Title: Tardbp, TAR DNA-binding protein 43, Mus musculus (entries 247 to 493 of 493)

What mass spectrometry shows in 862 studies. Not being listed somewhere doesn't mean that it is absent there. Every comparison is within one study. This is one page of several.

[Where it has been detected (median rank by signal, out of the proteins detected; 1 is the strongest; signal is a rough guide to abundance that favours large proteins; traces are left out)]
- skin [rank 640 of 2600 (4 studies, 440 to 780)]
- circle of Willis [rank 790 of 4000 (1 study)]
- small intestine [rank 900 of 5200 (3 studies, 330 to 1200)]
- kidney abscess (Mus musculus with Staphylococcus aureus) [rank 580 of 2100 (1 study)]
- morula [rank 630 of 2400 (4 studies, 610 to 670)]
- liver-recruited macrophages [rank 880 of 4600 (1 study)]
- C2C12 myoblasts [rank 530 of 1700 (1 study)]
- intestine [rank 1000 of 6000 (4 studies, 840 to 1400)]
- full-grown oocytes [rank 800 of 3800 (2 studies, 530 to 1100)]
- embryo [rank 950 of 5400 (2 studies, 330 to 1600)]
- gonadal adipose tissue [rank 1000 of 6400 (1 study)]
- spinal cord [rank 750 of 3300 (5 studies, 640 to 1600)]
- brain [rank 870 of 4400 (47 studies, middle half 700 to 1300)]
- striatum [rank 920 of 4900 (10 studies, middle half 820 to 1100)]
- 3T3-L1 adipocytes [rank 720 of 3000 (1 study)]
- late 2-cell embryo [rank 970 of 5200 (2 studies, 870 to 1100)]
- sciatic nerve [rank 1000 of 5500 (6 studies, 520 to 1400)]
- subcutaneous adipose tissue [rank 1100 of 6200 (2 studies, 1000 to 1100)]
- ventral tegmental area [rank 780 of 3200 (1 study)]
- epididymal white adipose tissue [rank 950 of 4800 (5 studies, 540 to 1300)]
- frontal cortex [rank 900 of 4200 (3 studies, 810 to 1000)]
- cortico-hippocampal neurons [rank 860 of 3800 (1 study)]
- ileum [rank 560 of 1600 (3 studies, 460 to 900)]
- right atrium [rank 1000 of 5500 (2 studies, 960 to 1100)]
- left atrium [rank 1000 of 5300 (2 studies, 930 to 1100)]
- back skin dermis [rank 610 of 1900 (1 study)]
- hippocampus [rank 920 of 4200 (44 studies, middle half 730 to 1100)]
- motor cortex [rank 650 of 2100 (1 study)]
- muscle [rank 850 of 3500 (2 studies, 770 to 930)]
- prefrontal cortex [rank 1100 of 5600 (4 studies, 500 to 1300)]
- renal proximal tubule cells [rank 650 of 2000 (1 study)]
- embryonic heart ventricle [rank 320 of 500 (1 study)]
- abscess interface (Mus musculus with Staphylococcus aureus) [rank 680 of 2200 (1 study)]
- reticulocytes [rank 650 of 2000 (1 study)]
- midbrain [rank 1100 of 5100 (1 study)]
- cerebral cortex [rank 1000 of 4400 (16 studies, middle half 660 to 1100)]
- brown adipose tissue [rank 990 of 4300 (11 studies, middle half 800 to 1200)]
- cortex [rank 980 of 4200 (3 studies, 720 to 1800)]
- flexor digitorum brevis muscle [rank 620 of 1700 (1 study)]
- corpus callosum [rank 1100 of 5100 (2 studies, 1000 to 1200)]
- dentate gyrus [rank 960 of 3800 (2 studies, 730 to 1200)]
- hippocampal graft (Homo sapiens with Mus musculus) [rank 1400 of 7600 (1 study)]
- suprachiasmatic nucleus [rank 610 of 1500 (1 study)]
- hypothalamus [rank 990 of 3900 (9 studies, middle half 960 to 1100)]
- lung neutrophils [rank 1000 of 4000 (2 studies, 320 to 1700)]
- liver [rank 1100 of 4800 (90 studies, middle half 920 to 1300)]
- germinal vesicle oocytes [rank 980 of 3800 (2 studies, 890 to 1100)]
- trachea [rank 580 of 1300 (1 study)]
- thalamus [rank 1200 of 5200 (2 studies, 890 to 1500)]
- diaphragm [rank 1300 of 6100 (1 study)]
- 8-cell embryo [rank 740 of 1900 (4 studies, 670 to 840)]
- gastric epithelial cells [rank 1200 of 4400 (1 study)]
- bone marrow-derived macrophages (Mus musculus with Mycobacterium avium) [rank 830 of 2100 (1 study)]
- lineage-negative bone marrow cells [rank 1100 of 4000 (1 study)]
- oocytes [rank 1100 of 3600 (4 studies, 460 to 1300)]
- heart left ventricle [rank 980 of 2900 (7 studies, 660 to 1400)]
- 1-cell embryo [rank 840 of 2000 (2 studies, 820 to 860)]
- colonic mucus [rank 730 of 1500 (1 study)]
- nucleus accumbens [rank 780 of 1700 (4 studies, 620 to 910)]
- tendon [rank 1000 of 3000 (2 studies, 640 to 1400)]
- soleus muscle [rank 1300 of 4500 (6 studies, 700 to 1600)]
- tibialis anterior muscle [rank 950 of 2500 (2 studies, 780 to 1100)]
- aorta [rank 1000 of 2800 (6 studies, 630 to 1400)]
- skeletal muscle [rank 1100 of 3500 (14 studies, middle half 1000 to 1200)]
- right ventricle [rank 1300 of 4800 (4 studies, 1200 to 1400)]
- 2-cell embryo [rank 840 of 1800 (2 studies, 790 to 880)]
- lens fiber cells [rank 930 of 2300 (1 study)]
- 4-cell embryo [rank 880 of 2000 (3 studies, 880 to 950)]
- heart [rank 1200 of 3700 (31 studies, middle half 950 to 1400)]
- cardiomyocytes [rank 1200 of 3900 (2 studies, 950 to 1500)]
- intestinal crypts [rank 1200 of 3800 (2 studies)]
- kidney cortex [rank 830 of 1700 (2 studies, 780 to 870)]
- left ventricle [rank 1400 of 4800 (5 studies, 1100 to 1700)]
- extensor digitorum longus muscle [rank 1200 of 3400 (2 studies, 700 to 1600)]
- ventral mesencephalon [rank 770 of 1500 (1 study)]
- lacrimal gland [rank 780 of 1500 (1 study)]
- medial forebrain bundle [rank 780 of 1500 (1 study)]
- quadriceps muscle [rank 1300 of 4000 (3 studies, 1200 to 2300)]
- aortic arch [rank 920 of 1900 (2 studies, 680 to 1200)]
- Purkinje cells [rank 1100 of 2600 (1 study)]
- small mesenteric artery [rank 700 of 1100 (1 study)]
- muscle-tendon junction [rank 1300 of 3400 (1 study)]
- adipose tissue [rank 1800 of 6500 (1 study)]
- cerebral microvessels [rank 1100 of 2300 (1 study)]
- primary hepatocytes [rank 1500 of 4900 (2 studies, 1200 to 1900)]
- kidney (Mus musculus with Mouse kidney parvovirus) [rank 1000 of 2100 (1 study)]
- caudate putamen [rank 850 of 1500 (1 study)]
- gastrocnemius muscle [rank 1400 of 3800 (4 studies)]
- cultured hippocampal neurons [rank 1500 of 4400 (1 study)]
- hippocampal slice culture [rank 950 of 1800 (1 study)]
- medial prefrontal cortex [rank 1100 of 2400 (1 study)]
- hepatocellular carcinoma tumor [rank 750 of 1100 (1 study)]
- bone marrow inflammatory monocytes [rank 1900 of 6700 (1 study)]
- metaphase II oocytes [rank 930 of 1600 (1 study)]
- sperm [rank 1500 of 4200 (3 studies, 1100 to 2800)]
- activated CD4+ T cells [rank 1600 of 4600 (2 studies, 1400 to 1800)]
- rectus femoris muscle [rank 1300 of 2700 (1 study)]
- superior mesenteric artery [rank 1200 of 2400 (1 study)]
- urine [rank 1100 of 2000 (1 study)]
- triceps brachii muscle [rank 1200 of 2000 (1 study)]
- synovial fluid [rank 1200 of 2000 (1 study)]
- cecal submucosal edema [rank 1300 of 2100 (1 study)]
- saliva [rank 1500 of 2700 (1 study)]
- heart infarct border zone [rank 1700 of 2900 (1 study)]
- blood plasma [rank 1500 of 2400 (1 study)]
- mammary xenograft tumor (Homo sapiens with Mus musculus) [rank 4400 of 8100 (1 study)]

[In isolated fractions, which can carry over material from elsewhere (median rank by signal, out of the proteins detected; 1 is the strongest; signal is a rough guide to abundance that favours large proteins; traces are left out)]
- liver, nucleus [rank 29 of 2800 (1 study)]
- brain, nucleus [rank 31 of 3100 (1 study)]
- iKras PDAC cells, RNA-bound proteins (OOPS interface) [rank 29 of 2200 (1 study)]
- C2C12 cells, nucleus [rank 51 of 5800 (1 study)]
- pluripotent stem cells, chromatin [rank 60 of 5600 (1 study)]
- embryonic stem cells, nucleus [rank 54 of 4200 (3 studies, 54 to 170)]
- pachytene/diplotene/diakinesis spermatocytes, chromatin [rank 56 of 2000 (1 study)]
- embryonic stem cells, nuclear extract [rank 77 of 3200 (2 studies, 42 to 110)]
- embryonic stem cells, chromatin [rank 93 of 3200 (5 studies, 30 to 370)]
- early differentiated embryonic stem cells, chromatin [rank 120 of 4200 (1 study)]
- epiblast stem cells, chromatin [rank 130 of 4000 (1 study)]
- brain, pericentric heterochromatin [rank 120 of 2800 (1 study)]
- leptotene/zygotene spermatocytes, chromatin [rank 110 of 1700 (1 study)]
- bone marrow, membranes [rank 250 of 8500 (1 study)]
- brain microvessels, microvascular fragments [rank 260 of 9100 (1 study)]
- retina outer nuclear layer, outer nuclear layer [rank 160 of 3200 (1 study)]
- Neuro-2a cells, insoluble fraction [rank 90 of 800 (1 study)]
- embryonic fibroblasts, chromatin gradient fraction 3 [rank 110 of 990 (1 study)]
- embryonic fibroblasts, chromatin gradient fraction 5 [rank 87 of 570 (1 study)]
- liver, pericentric heterochromatin [rank 170 of 2100 (1 study)]
- induced regulatory T cells, cell surface [rank 180 of 2400 (1 study)]
- embryonic fibroblasts, chromatin gradient fraction 4 [rank 180 of 1900 (1 study)]
- retina, membranes [rank 230 of 2600 (2 studies, 170 to 290)]
- mesothelial cells, membranes [rank 360 of 6000 (1 study)]
- Engelbreth-Holm-Swarm sarcoma, extracellular matrix [rank 200 of 1600 (1 study)]
- dental epithelium, nucleus [rank 230 of 2000 (1 study)]
- pancreas, extracellular matrix-enriched fraction [rank 180 of 1200 (1 study)]
- embryonic fibroblasts, chromatin gradient fraction 2 [rank 220 of 1900 (1 study)]
- liver, nuclear extract [rank 420 of 6500 (1 study)]
- forebrain excitatory neurons, nucleus [rank 250 of 2100 (1 study)]
- stem cells, chromatin [rank 390 of 4300 (1 study)]
- RAW264.7 cells, phagosomes [rank 340 of 2800 (1 study)]
- lung, nuclear extract [rank 560 of 7400 (1 study)]
- bone marrow, cytoplasm [rank 570 of 7300 (1 study)]
- bone marrow-derived dendritic cells, phagosomes [rank 330 of 2300 (1 study)]
- dental epithelium, cytoplasm [rank 200 of 790 (1 study)]
- kidney, nuclear extract [rank 600 of 7200 (1 study)]
- hepatic stellate cells, membranes [rank 460 of 3900 (1 study)]
- C2C12 cells, cytoplasm [rank 630 of 6900 (1 study)]
- liver, extracellular matrix [rank 410 of 2800 (1 study)]
- Neuro-2a cells, soluble fraction [rank 280 of 1300 (1 study)]
- bone marrow neutrophils, neutrophil extracellular traps [rank 550 of 4600 (1 study)]
- brain, extracellular vesicles [rank 240 of 870 (1 study)]
- iKras PDAC cells, OOPS organic phase [rank 440 of 2600 (1 study)]
- J774 macrophages, light membranes [rank 500 of 3100 (1 study)]
- small intestinal epithelial cells, membranes [rank 730 of 6400 (1 study)]
- frontal cortex, synaptosomes [rank 510 of 3000 (1 study)]
- pancreas, soluble fraction [rank 600 of 4000 (1 study)]
- embryonic stem cells, cytosol [rank 560 of 3300 (1 study)]
- neocortex, polysomes [rank 440 of 2000 (1 study)]
- MH-S cells, extracellular vesicles [rank 700 of 4300 (1 study)]
- cancer-associated fibroblasts, culture medium [rank 640 of 3400 (1 study)]
- bone marrow neutrophils, neutrophil extracellular traps (Mus musculus with SFTS virus) [rank 710 of 4200 (1 study)]
- blood plasma, extracellular vesicles [rank 440 of 1500 (1 study)]
- GT1-7 cells, mitochondria [rank 670 of 3400 (1 study)]
- retina photoreceptor segments, photoreceptor segments [rank 650 of 3000 (1 study)]
- 8661 pancreatic cancer cells, culture medium [rank 620 of 2600 (1 study)]
- lung, soluble fraction [rank 530 of 1900 (1 study)]
- embryonic stem cells, mitotic chromosomes [rank 680 of 3100 (1 study)]
- bone marrow-derived macrophages, phagosomes [rank 600 of 2100 (1 study)]
- heart, decellularized extracellular matrix [rank 670 of 2600 (1 study)]
- SCLC cells, extracellular vesicles [rank 650 of 2300 (1 study)]
- heart left ventricle, soluble fraction [rank 860 of 3800 (1 study)]
- small intestinal epithelial cells, cytosol [rank 1000 of 4900 (1 study)]
- spinal cord, insoluble fraction [rank 900 of 3800 (1 study)]
- 9091 pancreatic cancer cells, culture medium [rank 780 of 2700 (1 study)]
- GT1-7 cells, light organelle pellet [rank 930 of 3500 (1 study)]
- astrocytes, culture medium [rank 940 of 3400 (1 study)]
- heart, membranes [rank 1100 of 4900 (1 study)]
- inferior colliculus, synaptosome-enriched P2 fraction [rank 1200 of 4700 (1 study)]
- mesothelial cells, cytosol [rank 1100 of 4200 (1 study)]
- cerebral cortex, cytosol [rank 1600 of 8200 (1 study)]
- hippocampus, cytosol [rank 1600 of 7800 (1 study)]
- gonadal white adipocytes, culture medium [rank 1500 of 6900 (1 study)]
- gastrocnemius muscle, soluble fraction [rank 1200 of 4300 (1 study)]
- liver, cytoplasm [rank 1700 of 6600 (1 study)]
- cerebral cortex, synaptoneurosomes [rank 2000 of 8600 (1 study)]
- cerebral cortex, synaptosomes [rank 2200 of 8100 (1 study)]
- hippocampus, synaptosomes [rank 2300 of 8100 (1 study)]

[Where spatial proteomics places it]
- nucleus [RAW264.7 cells]
- nucleus, non-chromatin [E14TG2a cells]

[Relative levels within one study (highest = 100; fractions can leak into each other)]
- blastocyst 100, morula 42, 1-cell embryo 22, 8-cell embryo 18, down to germinal vesicle oocytes 10
- spleen 100, cerebellum 87, telencephalon 56, kidney 50, down to liver 42
- thymus 100, spleen 74, lung 23, kidney 4
- blastocyst 100, morula 43, late 1-cell embryo 41, 8-cell embryo 41, down to late 2-cell embryo 30
- brain nucleus 100, liver nucleus 78, brain pericentric heterochromatin 26, liver pericentric heterochromatin 14
- microglia 100, cultured microglia 32, BV-2 cells 26
- large intestine 100, bone marrow 98, lung 97, brain 79, down to skeletal muscle 31
- dorsal root ganglion 100, paw skin 89, dorsal spinal cord 79, sciatic nerve 45
- fractions of neural stem cells: nucleus 100, whole 24, cytosol 13
- fractions of 4T1 cells: large extracellular vesicles 100, small extracellular vesicles 71, blebbisomes 50, 2800 g pellet 29, down to motile vesicles 4

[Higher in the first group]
- blastocyst vs full-grown oocyte — blastocysts from C57BL/6J female x PWK/PhJ male mice, cultured in vitro from 8-cell embryos vs full-grown oocytes of C57BL/6J female mice — 6.3× (n=2)
- 8 weeks high-fat diet vs 8 weeks regular chow — epididymal visceral white adipose tissue of mice — 1.9× (n=5)
- 4 weeks high-fat diet then 4 weeks chow vs 8 weeks regular chow — epididymal visceral white adipose tissue of mice — 1.7× (n=5)
- AAV-XBP1s vs mock AAV, in 18-month-old wild-type mice — hippocampus of mice — 2.2× (n=5)
- unilateral ureteral obstruction vs sham operation — kidney of adult mice — 1.9× (n=5)
- MYC-driven hepatocellular carcinoma (MYC on) vs normal liver (MYC off) — liver of LAP-tTA/tetO-MYC mice — 4.4× (n=9)
- NRF1 knockout vs control — liver of adult C57BL/6 mice — 1.9× (n=12)
- 4F mini-oocytes (day 21) vs in vivo fully grown oocytes — oocyte-like cells (mini-oocytes) induced in culture from mouse embryonic stem cells vs fully grown oocytes collected from ovaries of mice — 1.8× (n=3)
- 8F mini-oocytes (day 21) vs in vivo fully grown oocytes — oocyte-like cells (mini-oocytes) induced in culture from mouse embryonic stem cells vs fully grown oocytes collected from ovaries of mice — 2.1× (n=3)
- morula vs 8-cell embryo — mouse oocytes and pre-implantation embryos, zona pellucida removed — 2.2× (n=2)
- 24 h 2D culture of primary hepatocytes vs whole liver — primary hepatocytes isolated from liver of adult male C57BL/6NTac mice and 2D-cultured vs liver of adult male C57BL/6NTac mice — 3.2× (n=8)
- Pkp2 conditional knockout vs control — right ventricle of mice — 1.5× (n=5)
- smooth muscle-specific LRP1 knockout vs wild type — superior mesenteric artery of 14-week-old mice — 1.6× (n=4)

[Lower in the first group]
- low-quality vs standard-quality feeder layer, medium at 16 h — conditioned medium of lethally irradiated mouse 3T3-J2 fibroblast feeder cells — quantified only in SQ 16 h (n=3)
- Compound 27 Elovl1 inhibitor (7 days) vs vehicle — membrane fraction of bone marrow cells from INR leukemic mice co-cultured with bone marrow endothelial cells — 1.9× (n=3)
- 4 weeks vs 1 week of age — brain of C57BL/6J mice — 1.6× (n=9)
- wild-type C. rodentium-attached cells (6 dpi) vs uninfected — EpCAM+ colonic epithelial cells sorted from distal colon of C57BL/6 mice — 1.8× (n=3)
- CRM12 C. rodentium-attached cells (6 dpi) vs uninfected — EpCAM+ colonic epithelial cells sorted from distal colon of C57BL/6 mice — 2× (n=3)
- C. rodentium-attached vs non-attached cells, CRM12 infection at 6 dpi — EpCAM+ colonic epithelial cells sorted from distal colon of C57BL/6 mice — 1.4× (n=3)
- differentiated enterocyte-like state (Wnt inhibition with IWP-2) vs crypt-like state (Wnt stimulation with CHIR99021) — mini-gut organoids grown from mouse Lgr5+ intestinal stem cells in Matrigel — 1.5× (n=3)
- differentiated (Wnt inhibition, IWP-2) vs crypt-like (Wnt stimulation, CHIR99021) — mini-gut organoids grown in Matrigel from mouse Lgr5+ intestinal stem cells — 1.5× (n=3)
- 4 weeks vs 1 week of age — kidney of C57BL/6J mice — 1.8× (n=10)
- IL-4 vs untreated — cultured primary mouse mast cells — 1.7× (n=4)
- IgE and IL-4 vs untreated — cultured primary mouse mast cells — 1.6× (n=4)
- postnatal day 15 vs day 10 — oocytes isolated from mouse ovaries — 1.6× (n=6)
- retinoic acid (36 h) vs untreated — in vitro cultured undifferentiated spermatogonia from mouse testis — 1.3× (n=3)

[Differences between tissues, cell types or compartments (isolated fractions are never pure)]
- MoVes vs small EVs — extracellular vesicles from mouse 4T1 breast cancer cells — 15× lower (n=3)
- MoVes vs large EVs — extracellular vesicles from mouse 4T1 breast cancer cells — 27× lower (n=3)
- isolated brain endothelial cells vs full brain tissue — Mus musculus — 2.1× higher (n=4)
- cerebellum vs frontal cortex — Mus musculus — 1.7× higher (n=8)
- dentate gyrus granule cells vs CA pyramidal cells — Mus musculus — 2.2× higher (n=2)
- nuclear extract vs cytosolic fraction — fractions of E14 mouse embryonic stem cells — 4× higher (n=2)
- lung vs kidney — Mus musculus — 4.9× higher (n=3)
- lung vs liver — Mus musculus membranes — 7.1× higher (n=3)
- lung vs liver, ZT7 — Mus musculus nuclear extract — 1.6× lower (n=3)
- nucleus vs whole cell input — mouse neural stem cells — 4.1× higher (n=4)
- nucleus vs cytosol — mouse neural stem cells — 7.9× higher (n=4)
- outer nuclear layer vs photoreceptor segments, in control mice — Mus musculus — 4.9× higher (n=6)
- TIS vs parental cell lysate — Mus musculus T-cell blasts — 9.8× lower (n=3)
- exosomes vs parental cell lysate — Mus musculus T-cell blasts — 4.9× lower (n=3)
- TIS vs parental cell lysate — Mus musculus T-cell blasts — 3× lower (n=3)
- exosomes vs parental cell lysate — Mus musculus T-cell blasts — 2.5× lower (n=3)
- telencephalon vs cerebellum — Mus musculus — 1.5× lower (n=4)

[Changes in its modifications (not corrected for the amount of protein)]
- S183 phosphorylation (Q921F2): JAK2 V617F vs wild-type JAK2, both untreated — mouse Ba/F3 pro-B cells expressing JAK2 — quantified only in V617F untreated (n=4)
- S183 phosphorylation (Q921F2): ruxolitinib and EPO vs EPO alone, wild-type JAK2 — mouse Ba/F3 pro-B cells expressing JAK2 — quantified only in WT RUX+EPO (n=4)
- S183 phosphorylation (Q921F2): quizartinib (24 h) vs untreated — mouse Ba/F3 cells expressing FLT3-ITD with the insertion in the juxtamembrane domain — 2× higher (n=4)
- S183 phosphorylation (Q921F2): 4OHT induction of cRAF-ErT2 (2 h) vs non-induced, both with DMSO — Erk1-knockout, Erk2-null mouse embryonic stem cells expressing analogue-sensitive Erk2 Q103A and inducible cRAF-ErT2 — 1.4× lower (n=3)
- S183 phosphorylation (Q921F2): 32 °C vs 37 °C, both in 350 mOsm/l medium — quiescent primary lung fibroblasts from mice, grown to confluence in culture — 2× lower (n=2)
- S292 phosphorylation (Q921F2): JAK2 V617F vs wild-type JAK2, both untreated — mouse Ba/F3 pro-B cells expressing JAK2 — 1.7× higher (n=4)
- S292 phosphorylation (Q921F2): MEK inhibitor vs DMSO — mouse Ba/F3 pro-B cells expressing JAK2 V617F — quantified only in MEK inhibitor (n=4)